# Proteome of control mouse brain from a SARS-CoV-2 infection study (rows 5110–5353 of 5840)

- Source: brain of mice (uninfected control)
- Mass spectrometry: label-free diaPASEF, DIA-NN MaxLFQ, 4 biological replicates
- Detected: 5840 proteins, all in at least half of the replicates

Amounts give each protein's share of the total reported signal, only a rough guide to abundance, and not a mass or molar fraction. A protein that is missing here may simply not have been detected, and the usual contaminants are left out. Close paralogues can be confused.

- Osbpl9 [A2A8Z1] [11 ppm]
- Qrsl1 [Q9CZN8] [11 ppm]
- Cdk19 [Q8BWD8] [11 ppm]
- Tle5 [P63002] [11 ppm]
- Fbxw5 [Q9QXW2] [11 ppm]
- Bicd1 [Q8BR07] [11 ppm]
- Jakmip3 [Q5DTN8] [11 ppm]
- Rnf34 [Q99KR6] [11 ppm]
- Dhx57 [Q6P5D3] [11 ppm]
- Taok3 [Q8BYC6] [11 ppm]
- Tmem51 [Q99LG1] [11 ppm]
- Atg14 [Q8CDJ3] [11 ppm]
- Homer3 [Q99JP6] [11 ppm]
- Niban1 [Q3UW53] [11 ppm]
- Ddx50 [Q99MJ9] [11 ppm]
- Wdr59 [Q8C0M0] [11 ppm]
- Golga1 [Q9CW79] [11 ppm, seen in 3 of 4]
- Hspbp1 [Q99P31] [11 ppm]
- Tmem200a [Q8C817] [11 ppm]
- Gba1 [P17439] [11 ppm]
- Col4a3 [Q9QZS0] [11 ppm, seen in 2 of 4]
- Pcyt1a [P49586] [11 ppm]
- Vcpkmt [Q8C436] [11 ppm]
- Bltp2 [Q5SYL3] [11 ppm, seen in 3 of 4]
- Rrp12 [Q6P5B0] [11 ppm]
- Trafd1 [Q3UDK1] [11 ppm]
- Skic3 [F8VPK0] [11 ppm]
- Ankrd13a [Q80UP5] [11 ppm]
- Susd5 [G3UW60] [11 ppm]
- Rpa2 [Q62193] [11 ppm, seen in 3 of 4]
- Glcci1 [Q8K3I9] [11 ppm]
- Syndig1 [A2ANU3] [11 ppm]
- Serpina3m [Q03734] [11 ppm]
- Wdr6 [Q99ME2] [11 ppm, seen in 3 of 4]
- Dop1a [Q8BL99] [11 ppm]
- Kcnip2 [Q9JJ69] [11 ppm, seen in 3 of 4]
- Anxa1 [P10107] [11 ppm]
- Plcd4 [Q8K3R3] [11 ppm]
- Itih4 [A6X935] [11 ppm]
- Rnf181 [Q9CY62] [11 ppm]
- Pbrm1 [Q8BSQ9] [11 ppm]
- Bag1 [Q60739] [10 ppm]
- Dnmt1 [P13864] [10 ppm]
- Smc3 [Q9CW03] [10 ppm]
- Snx9 [Q91VH2] [10 ppm]
- Ahsa2 [Q8N9S3] [10 ppm]
- Cmc4 [Q61908] [10 ppm]
- Timmdc1 [Q8BUY5] [10 ppm]
- Mroh1 [E0CZ22] [10 ppm]
- Tnfaip8l3 [Q3TBL6] [10 ppm]
- Mycbp [Q9EQS3] [10 ppm]
- Bnip1 [Q6QD59] [10 ppm]
- Iws1 [Q8C1D8] [10 ppm, seen in 3 of 4]
- Mtmr6 [Q8VE11] [10 ppm]
- Smarcb1 [Q9Z0H3] [10 ppm]
- Tpgs2 [Q66JT5] [10 ppm, seen in 3 of 4]
- Pld2 [P97813] [10 ppm]
- Lrrc4 [Q99PH1] [10 ppm]
- Chga [P26339] [10 ppm]
- Map9 [Q3TRR0] [10 ppm]
- Micall1 [Q8BGT6] [10 ppm, seen in 3 of 4]
- Hemk2 [Q6SKR2] [10 ppm]
- Fmod [P50608] [10 ppm]
- Abca1 [P41233] [10 ppm]
- Mrpl20 [Q9CQL4] [10 ppm]
- Neu1 [O35657] [10 ppm]
- Cacna1i [E9Q7P2] [10 ppm]
- Ptp4a3 [Q9D658] [10 ppm]
- Ift46 [Q9DB07] [10 ppm, seen in 3 of 4]
- Fip1l1 [Q9D824] [10 ppm]
- Itga7 [Q61738] [10 ppm]
- Ca10 [P61215] [10 ppm]
- Thoc6 [Q5U4D9] [10 ppm]
- Coq4 [Q8BGB8] [10 ppm]
- Entpd5 [Q9WUZ9] [10 ppm]
- Swap70 [Q6A028] [10 ppm, seen in 2 of 4]
- Zfyve27 [Q3TXX3] [10 ppm]
- Snx19 [Q6P4T1] [10 ppm]
- Enpep [P16406] [10 ppm, seen in 3 of 4]
- Ppil4 [Q9CXG3] [10 ppm]
- Heatr3 [Q8BQM4] [10 ppm]
- Lyn [P25911] [10 ppm]
- Itga3 [Q62470] [10 ppm]
- Ergic3 [Q9CQE7] [10 ppm, seen in 3 of 4]
- Pin4 [Q9CWW6] [10 ppm]
- Hexim1 [Q8R409] [10 ppm]
- Chchd1 [Q9CQA6] [10 ppm]
- Cradd [O88843] [10 ppm]
- Lrrk2 [Q5S006] [10 ppm]
- Rbm26 [Q6NZN0] [10 ppm]
- Herc2 [Q4U2R1] [10 ppm]
- Sra1 [Q80VJ2] [10 ppm, seen in 3 of 4]
- Tesk1 [O70146] [10 ppm, seen in 3 of 4]
- Gatad2a [Q8CHY6] [10 ppm]
- Satb2 [Q8VI24] [10 ppm, seen in 3 of 4]
- Pnpla6 [Q3TRM4] [10 ppm, seen in 3 of 4]
- Tmppe [D3Z286] [10 ppm]
- Rpf2 [Q9JJ80] [10 ppm]
- Gulo [P58710] [10 ppm, seen in 3 of 4]
- Nkiras1 [Q8CEC5] [10 ppm]
- Mtmr3 [Q8K296] [10 ppm]
- Gtf2b [P62915] [10 ppm, seen in 3 of 4]
- Ubap2 [Q91VX2] [10 ppm]
- Rem2 [Q8VEL9] [10 ppm]
- Mkln1 [O89050] [10 ppm]
- Etnk1 [Q9D4V0] [10 ppm]
- Nrf1 [Q9WU00] [10 ppm]
- Cog6 [Q8R3I3] [10 ppm]
- Mrpl16 [Q99N93] [9.9 ppm]
- Rbm4/Rbm4b [Q8C7Q4] [9.9 ppm, seen in 3 of 4]
- Ap3b1 [Q9Z1T1] [9.9 ppm]
- Mad2l1 [Q9Z1B5] [9.9 ppm, seen in 3 of 4]
- Usp25 [P57080] [9.9 ppm]
- Fars2 [Q99M01] [9.9 ppm]
- Lamb1 [P02469] [9.9 ppm]
- Gfi1 [P70338] [9.9 ppm, seen in 2 of 4]
- Elp6 [Q8BK75] [9.9 ppm]
- Scaf1 [Q5U4C3] [9.9 ppm, seen in 3 of 4]
- Atg2a [Q6P4T0] [9.9 ppm]
- Zdhhc8 [Q5Y5T5] [9.9 ppm]
- Eef1akmt1 [Q9CY45] [9.9 ppm, seen in 3 of 4]
- Tor3a [Q9ER38] [9.9 ppm, seen in 3 of 4]
- Dym [Q8CHY3] [9.9 ppm]
- Tecpr2 [Q3UH45] [9.9 ppm]
- Lama5 [Q61001] [9.9 ppm]
- Fam50a [Q9WV03] [9.8 ppm]
- Rgs3 [Q9DC04] [9.8 ppm]
- Vxn [Q8BG31] [9.7 ppm, seen in 2 of 4]
- Slc7a2 [P18581] [9.7 ppm]
- Shd [O88834] [9.7 ppm]
- Nfia [Q02780] [9.7 ppm]
- Ddx21 [Q9JIK5] [9.7 ppm]
- Xxylt1 [Q3U4G3] [9.7 ppm]
- Nhlrc3 [Q8CCH2] [9.6 ppm]
- Rgs10 [Q9CQE5] [9.6 ppm]
- Sfr1 [Q8BP27] [9.6 ppm, seen in 3 of 4]
- Nectin3 [Q9JLB9] [9.6 ppm]
- Yipf5 [Q9EQQ2] [9.6 ppm]
- Rabepk [Q8VCH5] [9.6 ppm]
- Akap6 [E9Q9K8] [9.6 ppm]
- Chrm3 [Q9ERZ3] [9.6 ppm]
- Plcxd2 [B2RXA1] [9.6 ppm]
- Xpnpep3 [B7ZMP1] [9.6 ppm, seen in 3 of 4]
- Il1rapl1 [P59823] [9.6 ppm]
- Trim37 [Q6PCX9] [9.5 ppm, seen in 3 of 4]
- Flrt1 [Q6RKD8] [9.5 ppm]
- Rps6ka1 [P18653] [9.5 ppm]
- Pik3c2a [Q61194] [9.5 ppm]
- Sympk [Q80X82] [9.5 ppm, seen in 2 of 4]
- Epb41l4b [Q9JMC8] [9.5 ppm]
- Mrpl30 [Q9D7N6] [9.5 ppm]
- Wdr33 [Q8K4P0] [9.5 ppm]
- Cfh [P06909] [9.5 ppm]
- Sfxn4 [Q925N1] [9.5 ppm]
- Soat1 [Q61263] [9.5 ppm]
- Ctdp1 [Q7TSG2] [9.4 ppm]
- Fcho2 [Q3UQN2] [9.4 ppm]
- Npc2 [Q9Z0J0] [9.4 ppm]
- Trmt61a [Q80XC2] [9.4 ppm]
- C4b [P01029] [9.4 ppm]
- Enpp1 [P06802] [9.4 ppm]
- Klhl11 [Q8CE33] [9.4 ppm]
- Ascc3 [E9PZJ8] [9.4 ppm]
- Dhx38 [Q80X98] [9.4 ppm]
- Tanc1 [Q0VGY8] [9.3 ppm, seen in 3 of 4]
- Nfat5 [Q9WV30] [9.3 ppm]
- Mlip [Q5FW52] [9.3 ppm]
- Ears2 [Q9CXJ1] [9.3 ppm]
- Guf1 [Q8C3X4] [9.3 ppm]
- Vamp4 [O70480] [9.3 ppm]
- Btaf1 [E9QAE3] [9.3 ppm]
- Phactr2 [B1AVP0] [9.3 ppm]
- Rpap1 [Q80TE0] [9.3 ppm]
- Zc3h18 [Q0P678] [9.3 ppm, seen in 3 of 4]
- Dync2h1 [Q45VK7] [9.3 ppm]
- Stambpl1 [Q76N33] [9.3 ppm]
- Itga1 [Q3V3R4] [9.3 ppm]
- Stk11ip [Q3TAA7] [9.3 ppm]
- Fem1aa [Q9Z2G1] [9.3 ppm]
- Tatdn1 [Q6P8M1] [9.3 ppm, seen in 3 of 4]
- Ghitm [Q91VC9] [9.3 ppm]
- Pter [Q60866] [9.2 ppm]
- Arxes1/Arxes2 [C0HK79] [9.2 ppm, seen in 3 of 4]
- Pkp2 [Q9CQ73] [9.2 ppm]
- Apoh [Q01339] [9.2 ppm, seen in 3 of 4]
- Znrf2 [Q71FD5] [9.2 ppm, seen in 3 of 4]
- Szt2 [A2A9C3] [9.2 ppm, seen in 3 of 4]
- Ncoa1 [P70365] [9.2 ppm]
- Trim33 [Q99PP7] [9.2 ppm]
- Vps37a [Q8CHS8] [9.2 ppm]
- Dcn [P28654] [9.2 ppm, seen in 3 of 4]
- Plcd3 [Q8K2J0] [9.2 ppm]
- Tdrd3 [Q91W18] [9.2 ppm]
- Lurap1 [Q9D6I9] [9.2 ppm, seen in 3 of 4]
- Nol11 [Q8BJW5] [9.2 ppm, seen in 3 of 4]
- Saraf [Q8R3Q0] [9.2 ppm, seen in 3 of 4]
- Cacnb2 [Q8CC27] [9.2 ppm]
- Lims1 [Q99JW4] [9.1 ppm]
- Acox3 [Q9EPL9] [9.1 ppm]
- Commd1 [Q8K4M5] [9.1 ppm]
- Ints6 [Q6PCM2] [9.1 ppm, seen in 3 of 4]
- Klc4 [Q9DBS5] [9.1 ppm]
- Xab2 [Q9DCD2] [9.1 ppm]
- S1pr5 [Q91X56] [9.1 ppm]
- Ngly1 [Q9JI78] [9 ppm]
- Gprasp1 [Q5U4C1] [9 ppm]
- Dnajc10 [Q9DC23] [9 ppm]
- Ptrhd1 [D3Z4S3] [9 ppm]
- Camkmt [Q3U2J5] [9 ppm]
- Kiaa0319l [Q8K135] [9 ppm]
- Inpp4b [Q6P1Y8] [9 ppm]
- Prom1 [O54990] [9 ppm]
- Inppl1 [Q6P549] [9 ppm]
- Ube2q2 [Q8K2Z8] [8.9 ppm, seen in 3 of 4]
- Terf2 [O35144] [8.9 ppm]
- Tcaf1 [Q8BNE1] [8.9 ppm]
- Znf598 [Q80YR4] [8.9 ppm]
- Chd3 [B1AR17] [8.9 ppm]
- Foxk1 [P42128] [8.9 ppm, seen in 2 of 4]
- Qrich1 [Q3UA37] [8.9 ppm]
- Lgmn [O89017] [8.9 ppm, seen in 3 of 4]
- Dennd5b [A2RSQ0] [8.8 ppm]
- Larp7 [Q05CL8] [8.8 ppm, seen in 3 of 4]
- Mfn1 [Q811U4] [8.8 ppm]
- Thoc3 [Q8VE80] [8.8 ppm]
- Ikbkb [O88351] [8.8 ppm, seen in 3 of 4]
- Lama1 [P19137] [8.8 ppm, seen in 3 of 4]
- Ntpcr [Q9CQA9] [8.8 ppm]
- Hmbs [P22907] [8.7 ppm]
- Nqo1 [Q64669] [8.7 ppm]
- Taf15 [Q8BQ46] [8.7 ppm]
- Tmem245 [B1AZA5] [8.7 ppm, seen in 3 of 4]
- Ric1 [Q69ZJ7] [8.7 ppm]
- Lifr [P42703] [8.7 ppm]
- Msh2 [P43247] [8.7 ppm]
- Cpsf2 [O35218] [8.7 ppm]
- Tfcp2 [Q9ERA0] [8.7 ppm]
- Afg3l1 [Q920A7] [8.7 ppm, seen in 3 of 4]
- Ptpn4 [Q9WU22] [8.7 ppm]
- Polb [Q8K409] [8.7 ppm, seen in 3 of 4]
- Fermt3 [Q8K1B8] [8.7 ppm]
- Arhgef4 [Q7TNR9] [8.7 ppm]
- Bcas2 [Q9D287] [8.6 ppm]
- Prkcz [Q02956] [8.6 ppm, seen in 3 of 4]